Title: Plasmodium falciparum Uncharacterized protein (PF3D7_1329500)

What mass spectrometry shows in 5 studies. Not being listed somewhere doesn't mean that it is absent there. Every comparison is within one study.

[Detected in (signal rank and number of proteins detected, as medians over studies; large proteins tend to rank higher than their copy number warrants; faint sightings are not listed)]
* asexual blood stage (Plasmodium falciparum with Homo sapiens)  no. 1500 of 5900 (1 study)
* cultured cells  no. 1500 of 3800 (2 studies, 1100 to 1800)
* cultured cells (Plasmodium falciparum with Homo sapiens)  no. 1200 of 2500 (1 study)
* gametocytes  no. 1800 of 4300 (1 study)

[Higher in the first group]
* Plasmodium falciparum parasites in cultured human red blood cells, whole cell lysate; GID1 knockout vs wild type: 1.5-fold (n=5)
* Plasmodium falciparum parasites in cultured human red blood cells, whole cell lysate; GID2 knockout vs wild type: 1.8-fold (n=5)
* Plasmodium falciparum IGP2 gametocytes in cultured human red blood cells; DPL deletion vs wild type, day 9: 1.5-fold (n=4)

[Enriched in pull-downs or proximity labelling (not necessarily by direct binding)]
* GFP-trap pull-downs from nuclear extract of mixed-stage asexual Plasmodium falciparum 3D7 parasites; PHD2-GFP pull-down vs control beads: 5.8-fold (n=4)
* GFP-trap pull-downs from nuclear extract of mixed-stage asexual Plasmodium falciparum 3D7 parasites; PF3D7_0306100-GFP pull-down vs control beads: 5.9-fold (n=4)